## APZ42_024865, 3-hydroxyanthranilate 3,4-dioxygenase, Daphnia magna [A0A0N8CNM3]

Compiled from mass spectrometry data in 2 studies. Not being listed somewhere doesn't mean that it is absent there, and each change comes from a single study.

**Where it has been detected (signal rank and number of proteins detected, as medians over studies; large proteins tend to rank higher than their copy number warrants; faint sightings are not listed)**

whole body [rank 790 of 4400 (1 study)]
whole organism [rank 1200 of 2300 (1 study)]
gut [rank 3400 of 5000 (1 study)]